**Caenorhabditis elegans mcm-5 (DNA replication licensing factor mcm-5) [Q21902]**

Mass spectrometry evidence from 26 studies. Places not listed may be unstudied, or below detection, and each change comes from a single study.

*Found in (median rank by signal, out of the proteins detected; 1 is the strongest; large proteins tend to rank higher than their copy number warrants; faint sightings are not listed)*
embryo; #230 of 1900 (1 study)
whole animal; #830 of 4700 (4 studies, 570 to 1500)
whole organism; #1000 of 4100 (6 studies, 870 to 1400)
whole body; #1300 of 5100 (8 studies, middle half 980 to 1500)
gravid adult; #1300 of 3400 (1 study)
L4 larva; #1800 of 6000 (1 study)
gonad; #1200 of 2500 (1 study)
young adult; #1800 of 5200 (2 studies, 990 to 2600)
larva; #1500 of 3300 (1 study)

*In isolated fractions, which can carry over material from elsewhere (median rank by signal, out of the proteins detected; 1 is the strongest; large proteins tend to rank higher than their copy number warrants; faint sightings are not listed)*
whole animal, insoluble fraction; #380 of 3900 (1 study)
whole animal, polysomes; #620 of 2900 (1 study)

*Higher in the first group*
L3 larvae (exiting dauer) vs dauer larvae — whole daf-2(e1370) mutant Caenorhabditis elegans larvae — 10x (n=3)
day 6 vs day 0, wild type — insoluble protein aggregates from Caenorhabditis elegans — 2.3x (n=3)
day 15 vs day 1 of adulthood, wild type — whole adult C. elegans worms — 1.7x (n=4)
200 µg/mL silica nanoparticles vs water mock control — whole 4-day-old adult Caenorhabditis elegans EG1285 unc-47p::GFP GABAergic reporter worms — 1.6x (n=6)
cisplatin (300 ug/ml, 6 h) vs untreated, in sek-1 mutants — 1-day-old adult Caenorhabditis elegans sek-1 mutant worms — 1.6x (n=4)

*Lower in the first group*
added Sip1 vs no added chaperone — soluble fraction of lysate from non-synchronized hsp-17 deletion Caenorhabditis elegans heated at 37 °C — 1.7x (n=4)
tif-1A RNAi vs control RNAi at adult day 12 — whole adult Caenorhabditis elegans worms fed E. coli HT115 — 1.5x (n=5)
rpn-6 RNAi vs empty vector RNAi — whole day 5 adult Caenorhabditis elegans worms — quantified only in Vector RNAi (n=3)

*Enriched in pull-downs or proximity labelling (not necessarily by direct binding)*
GCN-1 pull-down vs N2 control — GFP-Trap pull-downs from Caenorhabditis elegans — quantified only in GCN-1 IP (n=3)
Sip1 pull-down vs pre-immune serum control, at 20 °C — antiserum co-immunoprecipitations from lysate of mixed-stage Caenorhabditis elegans worms — 2.2x (n=3)
Hsp16.2 pull-down vs pre-immune serum control, at 20 °C — antiserum co-immunoprecipitations from lysate of mixed-stage Caenorhabditis elegans worms — 2.9x (n=3)

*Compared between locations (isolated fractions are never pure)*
gonad vs intestine, tissue pooled from five worms — Caenorhabditis elegans — 11x higher (n=4)